**Mus musculus Pnpla7 Patatin-like phospholipase domain-containing protein 7**

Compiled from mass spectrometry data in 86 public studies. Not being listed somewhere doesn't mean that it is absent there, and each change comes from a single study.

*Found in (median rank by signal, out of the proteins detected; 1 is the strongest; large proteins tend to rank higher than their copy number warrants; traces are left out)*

- alveolar macrophages  no. 1200 of 4000 (1 study)
- liver-recruited macrophages  no. 1500 of 4600 (1 study)
- IMG microglial cells  no. 2300 of 7700 (2 studies, 2100 to 2400)
- lung neutrophils  no. 1700 of 4200 (1 study)
- RAW264.7 cells  no. 1900 of 4900 (1 study)
- N9 microglia  no. 2700 of 6300 (1 study)
- Hoxb8-derived neutrophils  no. 2100 of 3900 (1 study)
- hepatocytes  no. 2900 of 7100 (2 studies, 2800 to 3100)
- quadriceps muscle  no. 2300 of 4200 (2 studies, 2100 to 2600)
- preosteoclasts  no. 2700 of 5600 (1 study)
- bone marrow neutrophils  no. 2300 of 3800 (2 studies, 2300 to 2400)
- ML-1 cells  no. 3200 of 7100 (1 study)
- brown adipose tissue  no. 3300 of 6600 (2 studies, 2700 to 3900)
- subcutaneous adipose tissue  no. 3800 of 8700 (1 study)
- liver  no. 3300 of 6600 (14 studies, middle half 2700 to 3700)
- spermatogonia  no. 3500 of 7300 (1 study)
- visceral adipose tissue  no. 3900 of 8700 (1 study)
- soleus muscle  no. 3000 of 5100 (2 studies, 2900 to 3100)
- testis  no. 3900 of 8400 (3 studies, 2100 to 5300)
- astrocytes  no. 3600 of 6800 (2 studies, 2500 to 4600)
- round spermatids  no. 3700 of 7000 (1 study)
- immortalized bone marrow-derived macrophages  no. 3700 of 6300 (1 study)
- Th17 cells  no. 3600 of 6000 (1 study)
- bone marrow-derived macrophages  no. 3800 of 6500 (3 studies, 3000 to 3800)
- lung  no. 4600 of 9700 (1 study)
- activated B cells  no. 4200 of 7800 (2 studies, 3400 to 4900)
- fibroblasts  no. 4200 of 7900 (1 study)
- B cells  no. 3900 of 6800 (2 studies, 3700 to 4100)
- cultured microglia  no. 4000 of 7000 (1 study)
- kidney  no. 4000 of 6800 (4 studies, 4000 to 5200)
- kidney tubules  no. 3800 of 6100 (2 studies, 3200 to 4400)
- BV-2 cells  no. 3900 of 6200 (3 studies, 2500 to 3900)
- microglia  no. 4200 of 7000 (5 studies, 2000 to 4900)
- diaphragm  no. 3900 of 6100 (1 study)
- hematopoietic progenitor cells  no. 4100 of 6600 (1 study)
- cortical astrocytes  no. 4200 of 6500 (1 study)
- ovary  no. 4000 of 5900 (1 study)
- retina  no. 4500 of 7300 (1 study)
- striatum  no. 4700 of 7800 (1 study)
- spinal cord macrophages  no. 4800 of 8400 (1 study)
- skeletal muscle  no. 4200 of 6200 (2 studies, 2600 to 5800)
- forebrain  no. 4800 of 7600 (1 study)
- pancreas  no. 5100 of 7900 (1 study)
- spermatocytes  no. 4800 of 7000 (1 study)
- gonadal white adipocytes  no. 5000 of 7600 (1 study)
- blood progenitor cells  no. 5300 of 8300 (1 study)
- brain  no. 6100 of 9900 (1 study)
- glomeruli  no. 6500 of 9700 (1 study)

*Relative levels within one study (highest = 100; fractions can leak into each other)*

- BV-2 cells 100, cultured microglia 70, microglia 35
- liver 100, kidney 98, brain 57

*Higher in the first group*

- mTOR inhibitor (5 days) vs normal E4.5, in single pre-implantation mouse embryos: 2.8-fold (n=4)
- CD3/CD28 activation for 24 h vs non-stimulated, empty vector, in primary CD4+ T cells from mice transduced with an empty vector: 1.7-fold (n=4)
- CD3/CD28 activation for 48 h vs non-stimulated, empty vector, in primary CD4+ T cells from mice transduced with an empty vector: 2-fold (n=4)
- day 4 neutrophils vs day 0 progenitors, control cells, in neutrophils differentiated from mouse Hoxb8 cells for 4 days vs mouse Hoxb8 cell-derived progenitors, before differentiation: 10-fold (n=3)
- hepatocyte-specific Atg7 knockout vs control, in cytoplasmic fraction of livers from 3-month-old C57BL/6 mice: 2.7-fold
- poly(I:C) (10 µg/ml, 24 h) vs untrained, in macrophages differentiated in culture from mouse Hoxb8 progenitors with M-CSF: 1.6-fold (n=4)
- round spermatids vs late diplotene spermatocytes, in sorted male germ cells from mouse testis: 1.5-fold (n=3)
- zygotene vs leptotene spermatocytes, in sorted male germ cells from mouse testis: 1.7-fold (n=3)
- cold (5 °C) vs thermoneutral (30 °C), 3 weeks, in subcutaneous white adipose tissue of male C57BL/6J mice: 1.6-fold (n=5)
- hypoxia vs normoxia, wild type, in murine T cells: 1.6-fold (n=4)
- pathogenic Th2 (TSLP + anti-GITR) vs classical Th2 polarisation, in HDAC1 knockout cells, in in vitro polarised CD4+ T cells from spleen and lymph nodes of mice: 1.3-fold (n=4)

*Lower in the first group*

- LPS + IL-4 stimulation vs naive, in primary B cells from mouse lymph nodes, activated in culture: 3.7-fold (n=3)
- activated vs naive, in primary B cells from mouse lymph nodes: 2.1-fold (n=3)
- LPS and IL-4 (24 h) vs naive, in CD19+ B cells sorted from lymph nodes of adult C57BL/6 mice: 2.7-fold (n=3)
- anti-CD40 (40 h) vs naive, in B cells purified from lymph nodes of adult C57BL/6 mice: 1.9-fold (n=3)
- anti-CD40 + IL-4 (40 h) vs naive, in B cells purified from lymph nodes of adult C57BL/6 mice: 1.7-fold (n=3)
- anti-IgM (40 h) vs naive, in B cells purified from lymph nodes of adult C57BL/6 mice: 4.5-fold (n=3)
- anti-IgM + anti-CD40 (40 h) vs naive, in B cells purified from lymph nodes of adult C57BL/6 mice: 3.4-fold (n=3); this study has 2 more such comparisons
- wild-type C. rodentium-attached cells (6 dpi) vs uninfected, in EpCAM+ colonic epithelial cells sorted from distal colon of C57BL/6 mice: 1.3-fold (n=3)
- IL-4 vs untreated, in cultured primary mouse mast cells: 1.8-fold (n=4)
- IgE and IL-4 vs untreated, in cultured primary mouse mast cells: 2.7-fold (n=4)
- IL-4 and IL-33 vs untreated, in cultured primary mouse mast cells: 2-fold (n=4)
- IgE, IL-4 and IL-33 vs untreated, in cultured primary mouse mast cells: 2.2-fold (n=4)
- tirapazamine-resistant subline (kept in 5 µM tirapazamine) vs parental line, in mouse MH22a hepatoma cells: 1.4-fold (n=3)

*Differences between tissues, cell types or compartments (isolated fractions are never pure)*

- kidney vs brain, in Mus musculus: 1.7-fold higher (n=2)
- liver vs brain, in Mus musculus: 1.7-fold higher (n=2)
- lung vs liver, ZT7, in Mus musculus nuclear extract: 1.9-fold lower (n=3)

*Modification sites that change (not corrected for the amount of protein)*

- S1280 and/or T1284 phosphorylation (A2AJ88): JAK2 V617F vs wild-type JAK2, both untreated, in mouse Ba/F3 pro-B cells expressing JAK2: 2.2-fold lower (n=4)
- S341 phosphorylation (A2AJ88): HBSS starvation (1 h) vs fed DMEM, in ULK1-re-expressing cells, in ULK1/ULK2 double knockout mouse embryonic fibroblasts: 1.8-fold lower (n=5)
- S341 phosphorylation (A2AJ88): long-acting glucagon analogue vs vehicle, wild type on high-fat diet, in liver of mice: 4.2-fold lower (n=4)
- S379 phosphorylation (A2AJ88): BCNU and auranofin (2 h) vs untreated, both without insulin, in 3T3-L1 adipocytes differentiated in culture from fibroblasts: 2.5-fold higher (n=4)
- S379 phosphorylation (A2AJ88): LY2090314 (100 nM, 20 min) vs DMSO, in mouse 3T3-L1 adipocytes differentiated in culture: 1.6-fold higher (n=4)
- S379 phosphorylation (A2AJ88): chronic insulin vs untreated, both insulin-stimulated, in mouse 3T3-L1 adipocytes differentiated in culture: 5.9-fold lower (n=4)
- S379 phosphorylation (A2AJ88): antimycin A vs untreated, both insulin-stimulated, in mouse 3T3-L1 adipocytes differentiated in culture: 1.6-fold higher (n=4)
- S379 phosphorylation (A2AJ88): Ybx1 shRNA knockdown vs non-targeting shRNA, in mouse Ba/F3 pro-B cells expressing JAK2 V617F: 1.5-fold lower (n=4)
- S379 phosphorylation (A2AJ88): quizartinib (24 h) vs untreated, in mouse Ba/F3 cells expressing FLT3-ITD with the insertion in the juxtamembrane domain: 1.5-fold higher (n=4)
- S379 phosphorylation (A2AJ88): HBSS starvation (1 h) vs fed DMEM, in ULK1-re-expressing cells, in ULK1/ULK2 double knockout mouse embryonic fibroblasts: 1.6-fold lower (n=5)
- S379 phosphorylation (A2AJ88): long-acting glucagon analogue vs vehicle, chow diet, in liver of mice: 2.2-fold lower (n=4)
- S379 phosphorylation (A2AJ88): long-acting glucagon analogue vs vehicle, wild type on high-fat diet, in liver of mice: 2.5-fold lower (n=4)
- Y130 phosphotyrosine (A2AJ88): Fgfr2 lacking exon 18 vs full-length Fgfr2, in mouse NMuMG mammary epithelial cells stably expressing the indicated construct: 1.8-fold lower (n=3)